== Pomt2 (Protein O-mannosyl-transferase 2), Mus musculus ==

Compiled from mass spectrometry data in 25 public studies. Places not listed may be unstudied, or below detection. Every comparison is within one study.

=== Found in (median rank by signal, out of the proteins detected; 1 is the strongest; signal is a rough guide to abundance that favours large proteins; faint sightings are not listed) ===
  round spermatids	no. 2300 of 6100 (2 studies, 1900 to 2600)
  testis	no. 3500 of 7200 (2 studies, 3200 to 3800)
  hepatocytes	no. 3700 of 7100 (2 studies, 3500 to 4000)
  liver	no. 4200 of 7900 (6 studies, 2700 to 7300)
  pancreas	no. 4200 of 7900 (1 study)
  spermatocytes	no. 4000 of 7000 (1 study)
  mini-oocytes	no. 3900 of 6000 (1 study)
  MIN6 cells	no. 4600 of 8300 (1 study)
  hepatoma cells	no. 5300 of 8600 (1 study)
  fibroblasts	no. 5100 of 7900 (1 study)
  retina	no. 5100 of 7300 (1 study)
  subcutaneous adipose tissue	no. 5700 of 8700 (1 study)
  embryonic fibroblasts	no. 5900 of 8800 (1 study)
  visceral adipose tissue	no. 6000 of 8700 (1 study)

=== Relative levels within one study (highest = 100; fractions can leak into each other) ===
  fractions of 4T1 cells: blebbisomes 100, 2800 g pellet 56, motile vesicles 49, large extracellular vesicles 12

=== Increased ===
  CD3/CD28 activation for 24 h vs non-stimulated, empty vector, in primary CD4+ T cells from mice transduced with an empty vector: 2.2× (n=4)
  CD3/CD28 activation for 48 h vs non-stimulated, empty vector, in primary CD4+ T cells from mice transduced with an empty vector: 2.5× (n=4)
  CYLD-deficient vs wild-type, day 3 of reprogramming, in mouse embryonic fibroblasts and early iPSC colonies during reprogramming with Yamanaka factors: 2.7× (n=3)
  round spermatids vs late diplotene spermatocytes, in sorted male germ cells from mouse testis: 2× (n=3)
  cold (5 °C) vs thermoneutral (30 °C), 3 weeks, in subcutaneous white adipose tissue of male C57BL/6J mice: 3× (n=5)

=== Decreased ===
  4 weeks vs 1 week of age, in kidney of C57BL/6J mice: 1.7× (n=10)

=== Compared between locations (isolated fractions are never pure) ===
  MoVes vs small EVs, in extracellular vesicles from mouse 4T1 breast cancer cells: quantified only in MoVes (n=3)